Rattus norvegicus Atp5mf ATP synthase F(0) complex subunit f, mitochondrial [D3ZAF6]

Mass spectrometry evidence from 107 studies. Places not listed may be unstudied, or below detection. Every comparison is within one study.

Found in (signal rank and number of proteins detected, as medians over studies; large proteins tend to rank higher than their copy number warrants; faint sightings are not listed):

- kidney tubules | rank 36 of 5900 (1 study)
- glomerulus | rank 38 of 6200 (1 study)
- atrial cardiomyocytes | rank 34 of 4400 (1 study)
- cerebral cortex | rank 37 of 3900 (1 study)
- kidney | rank 98 of 4000 (6 studies, 62 to 220)
- heart left ventricle | rank 130 of 3100 (4 studies, 38 to 1000)
- spinal cord | rank 180 of 5500 (4 studies, 35 to 280)
- brain | rank 140 of 3000 (8 studies, middle half 110 to 240)
- heart ventricle | rank 120 of 2100 (1 study)
- heart | rank 120 of 2100 (13 studies, middle half 60 to 260)
- skeletal muscle | rank 150 of 2600 (2 studies, 78 to 210)
- cerebellum molecular layer | rank 210 of 5100 (1 study)
- cerebellar white matter | rank 210 of 4900 (1 study)
- primary hepatocytes | rank 140 of 2200 (1 study)
- muscle | rank 130 of 1400 (1 study)
- trigeminal ganglion | rank 240 of 4800 (1 study)
- prostate | rank 240 of 3900 (1 study)
- spinal dorsal horn | rank 170 of 1700 (1 study)
- tibialis anterior muscle | rank 110 of 640 (1 study)
- right ventricle | rank 150 of 1000 (1 study)
- medial prefrontal cortex | rank 350 of 4500 (1 study)
- nucleus accumbens | rank 400 of 5900 (2 studies, 260 to 550)
- NR8383 macrophages | rank 190 of 1300 (1 study)
- cultured neuronal cells | rank 440 of 6300 (1 study)
- liver | rank 330 of 3300 (13 studies, middle half 230 to 650)
- NR8383 cells | rank 390 of 3700 (2 studies, 210 to 570)
- plantaris muscle | rank 230 of 1100 (1 study)
- cardiomyocytes | rank 400 of 3000 (3 studies, 190 to 2100)
- frontal cortex | rank 590 of 5800 (2 studies, 310 to 870)
- medial amygdala | rank 540 of 4500 (1 study)
- testis | rank 450 of 3000 (4 studies, 340 to 640)
- hippocampus | rank 550 of 4200 (10 studies, middle half 390 to 1100)
- primitive heart tube | rank 730 of 7100 (1 study)
- gastrocnemius muscle | rank 190 of 400 (1 study)
- C6 cells | rank 310 of 1100 (2 studies, 280 to 340)
- lung | rank 680 of 5100 (3 studies, 410 to 6400)
- spleen | rank 510 of 2600 (1 study)
- neocortex | rank 610 of 3300 (1 study)
- blood | rank 440 of 1400 (1 study)
- heart primordium | rank 1000 of 7200 (1 study)
- ependymal cells | rank 410 of 1100 (1 study)
- bone marrow mesenchymal stromal cells | rank 1100 of 7300 (1 study)
- colon | rank 580 of 1800 (1 study)
- INS-1E cells | rank 690 of 2500 (1 study)
- R28 cells | rank 890 of 4200 (1 study)
- ovary | rank 730 of 2400 (1 study)
- cochlea | rank 680 of 2000 (1 study)
- oligodendrocyte precursor cells | rank 920 of 3400 (1 study)
- submandibular gland | rank 1100 of 4700 (1 study)
- INS-1 cells | rank 1200 of 5000 (1 study)
- INS-1 832/13 cells | rank 970 of 3200 (1 study)
- astrocytes | rank 830 of 2200 (2 studies, 380 to 1300)
- cortical neurons | rank 1100 of 3300 (2 studies, 900 to 1200)
- biotube graft | rank 750 of 1600 (1 study)
- Sertoli cells | rank 1300 of 4400 (1 study)
- cardiomyocyte-neuron co-culture | rank 1100 of 2500 (1 study)
- RCS cells | rank 1300 of 3400 (1 study)
- PC12 cells | rank 1600 of 3700 (2 studies, 800 to 2400)
- cardiac fibroblasts | rank 1400 of 2800 (1 study)
- spermatids | rank 2100 of 4200 (1 study)
- spermatocytes | rank 2300 of 4300 (1 study)
- lateral septum | rank 2200 of 3800 (1 study)
- neurointermediate lobe of pituitary | rank 4100 of 7800 (1 study)

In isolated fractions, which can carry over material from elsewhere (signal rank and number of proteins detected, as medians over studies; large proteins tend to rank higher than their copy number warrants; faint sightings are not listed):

- kidney, mitochondria | rank 26 of 810 (1 study)
- heart, mitochondria | rank 170 of 790 (1 study)
- striatum, membranes | rank 310 of 2400 (1 study)
- frontal cortex, synaptosomes | rank 530 of 6700 (1 study)
- hippocampus, synaptosomes | rank 370 of 2100 (1 study)
- right ventricle, mitochondria | rank 410 of 2500 (1 study)
- cultured neurons, membranes | rank 660 of 2300 (1 study)

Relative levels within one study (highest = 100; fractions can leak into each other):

- heart 100, skeletal muscle 73, brain 38, kidney 38, down to spleen 5
- kidney 100, skeletal muscle 81, testis 22, lung 20

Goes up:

- 7-day myotubes vs undifferentiated myoblasts — membrane-enriched fraction of rat L6 myoblast cell line differentiated into myotubes — 1.4× (n=3)

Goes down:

- pork protein diet vs casein diet — liver of male Sprague-Dawley rats — 1.8× (n=10)

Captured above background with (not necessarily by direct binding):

- PDE2A2-mCherry pull-down vs mCherry alone — RFP-Trap pull-downs from neonatal rat ventricular myocytes — 2.5× (n=3)
- PDE3A1-mCherry pull-down vs mCherry alone — RFP-Trap pull-downs from neonatal rat ventricular myocytes — 2.1× (n=3)

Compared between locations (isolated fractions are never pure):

- brain vs liver — Rattus norvegicus — 1.7× higher (n=3)
- cardiac fibroblasts vs cardiomyocytes — Rattus norvegicus — 7.6× lower (n=3)
- defect callus with scaffold vs contralateral bone, diabetic rats, 21 days — femoral bone tissue of rats — 1.5× higher (n=4)
- kidney vs lung — Rattus norvegicus — 5.5× higher (n=8, technical repeats)
- kidney vs liver — Rattus norvegicus — 1.6× higher (n=3)
- tubules vs glomeruli, after ex vivo perifusion — Rattus norvegicus — 1.9× higher (n=3)
- lung vs kidney — Rattus norvegicus — 5.4× lower (n=4)
- skeletal muscle vs liver, both fresh frozen — Rattus norvegicus — 2.7× higher (n=4)
- testis vs liver, both fresh frozen — Rattus norvegicus — 2.6× lower (n=4)
- testis vs kidney — Rattus norvegicus — 4.4× lower (n=4)
- testis vs liver — Rattus norvegicus — 2.1× lower (n=3)